# Compounds identified in unoaked sake

Sake is a Japanese alcoholic beverage brewed from polished rice, which is saccharified by koji mould and then fermented by yeast. This unoaked sample was analysed by untargeted liquid chromatography–tandem mass spectrometry, and compounds were named by matching fragment spectra to reference libraries.

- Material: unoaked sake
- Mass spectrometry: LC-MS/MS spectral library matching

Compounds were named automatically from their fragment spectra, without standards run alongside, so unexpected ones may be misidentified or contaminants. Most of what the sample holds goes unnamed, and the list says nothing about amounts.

- Adenine
- Glycerophosphocholine
- Phenylalanyl-tryptophan
- Tetrahydroharman-3-carboxylic acid
- Tyramine
- Tyrosine
- Tyrosine ethyl ester

Many of these names reflect fermentation. Tyramine arises from decarboxylation of tyrosine, the tetrahydro-β-carboline carboxylic acid forms when tryptophan condenses with acetaldehyde, and ethyl esters of amino acids can form in ethanol-rich liquids. A dipeptide and adenine fit the breakdown of rice protein and nucleic acids during brewing.